**TGGT1_288650 Dense granule protein GRA12, Toxoplasma gondii**

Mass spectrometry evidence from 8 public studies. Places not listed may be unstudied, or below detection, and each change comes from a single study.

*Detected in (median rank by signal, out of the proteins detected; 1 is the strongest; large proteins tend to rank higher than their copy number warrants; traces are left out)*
  cultured cells: rank 6 of 2600 (1 study)
  tachyzoites: rank 22 of 4400 (3 studies, 19 to 51)

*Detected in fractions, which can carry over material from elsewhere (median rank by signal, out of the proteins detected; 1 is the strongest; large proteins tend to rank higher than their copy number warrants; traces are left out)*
  tachyzoites, cytoskeleton: rank 1 of 980 (1 study)
  tachyzoites, exosomes: rank 15 of 320 (1 study)
  tachyzoites, ectosomes: rank 15 of 230 (1 study)
  tachyzoites, secreted proteins: rank 25 of 610 (1 study)
  tachyzoites, vesicle-depleted supernatant: rank 59 of 510 (1 study)

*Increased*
  mitochondria enriched from cultured human cells; Toxoplasma gondii infection vs uninfected: quantified only in infected (n=3)

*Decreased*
  Toxoplasma gondii tachyzoites (RH dKU80 background) complemented with TgPRO, grown in human fibroblasts and isolated; RNA-binding-deficient TgPRO mutant vs wild-type TgPRO, both at ambient 21% oxygen: 1.3x (n=3)